Title: PA2634 Isocitrate lyase, Pseudomonas aeruginosa [Q9I0K4]

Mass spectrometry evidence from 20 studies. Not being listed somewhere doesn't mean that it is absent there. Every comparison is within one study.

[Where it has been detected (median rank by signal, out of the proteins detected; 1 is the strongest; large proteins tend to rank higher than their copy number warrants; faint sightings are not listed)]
- cultured cells (Pseudomonas aeruginosa with Pseudomonas phage WCHPA-P1) | rank 120 of 3400 (1 study)
- cultured cells | rank 180 of 2500 (12 studies, middle half 92 to 430)
- cultured cells (Pseudomonas aeruginosa with Pseudomonas phage phiKZ) | rank 230 of 3000 (2 studies, 210 to 240)
- intracellular in epithelial cells (Pseudomonas aeruginosa with Homo sapiens) | rank 990 of 4200 (1 study)

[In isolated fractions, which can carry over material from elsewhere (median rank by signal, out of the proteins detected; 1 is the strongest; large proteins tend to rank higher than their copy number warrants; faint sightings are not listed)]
- cultured cells, culture medium | rank 80 of 520 (2 studies, 30 to 130)
- cultured cells, membranes | rank 280 of 3600 (1 study)
- cultured cells, cell surface | rank 240 of 930 (1 study)
- cultured cells, soluble fraction | rank 610 of 2200 (1 study)

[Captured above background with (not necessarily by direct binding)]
- probe-labelled, biotin-enriched proteins from Pseudomonas aeruginosa PAO1 cells | heme probe IW02 vs DMSO | 2.2x (n=4)